== Tpm3 (Tropomyosin alpha-3 chain) in Cricetulus griseus ==

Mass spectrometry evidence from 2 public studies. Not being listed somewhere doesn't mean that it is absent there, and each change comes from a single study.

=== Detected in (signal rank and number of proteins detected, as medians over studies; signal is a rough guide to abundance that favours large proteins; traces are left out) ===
CHO-K1 cells [no. 120 of 820 (2 studies, 89 to 150)]

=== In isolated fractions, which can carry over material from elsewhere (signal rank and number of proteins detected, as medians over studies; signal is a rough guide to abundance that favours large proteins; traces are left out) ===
CHO-K1 cells, microvesicles [no. 31 of 300 (1 study)]

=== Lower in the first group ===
CHO-K1 cells from 2 L bioreactor fed-batch cultivations; day 7 vs day 3 of fed-batch cultivation: 1.9× (n=3)

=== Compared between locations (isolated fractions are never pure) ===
Cricetulus griseus CHO-K1 cells; small extracellular vesicles vs microvesicles, logarithmic phase: 9.7× lower (n=2)